# Schizosaccharomyces pombe SPBC8E4.01c, Putative inorganic phosphate transporter C8E4.01c

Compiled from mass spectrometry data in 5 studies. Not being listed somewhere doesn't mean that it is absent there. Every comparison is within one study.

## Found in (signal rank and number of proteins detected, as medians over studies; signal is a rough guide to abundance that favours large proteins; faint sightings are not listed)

• cultured cells [#780 of 2400 (3 studies, 690 to 1200)]

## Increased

• Schizosaccharomyces pombe whole-cell lysates; phosphate-free medium for 4 h vs before starvation: 3.8x
• Schizosaccharomyces pombe whole-cell lysates; phosphate-free medium for 8 h vs before starvation: 5.3x
• Schizosaccharomyces pombe whole-cell lysates; phosphate-free medium for 12 h vs before starvation: 5.3x
• Schizosaccharomyces pombe whole-cell lysates; phosphate-free medium for 24 h vs before starvation: 5.1x
• culture medium of Schizosaccharomyces pombe cells grown in defined synthetic medium for 12 h; phosphate starvation for 12 h vs phosphate-replete medium: 7.9x (n=3)

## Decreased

• fission yeast p41-nmt1:slp1 cells grown in EMM; thiamine (3 h, slp1 repression) vs no thiamine (3 h): 3.4x (n=4)
• fission yeast p41-nmt1:slp1 cells grown in EMM; thiamine (4 h, slp1 repression) vs 0 h: 6x (n=4)
• fission yeast p41-nmt1:slp1 cells grown in EMM; thiamine (5 h, slp1 repression) vs 0 h: 7.6x (n=4)
• fission yeast p41-nmt1:slp1 cells grown in EMM; thiamine (6 h, slp1 repression) vs 0 h: 7.9x (n=4)